**DUF642 domain-containing protein (LOC100807088) in Glycine max [I1MF39]**

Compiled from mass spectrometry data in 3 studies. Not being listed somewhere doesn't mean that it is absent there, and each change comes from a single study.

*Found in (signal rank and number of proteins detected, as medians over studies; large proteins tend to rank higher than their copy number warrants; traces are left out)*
root | rank 1900 of 5500 (1 study)
radicle | rank 1600 of 3100 (1 study)
leaf | rank 2900 of 7200 (1 study)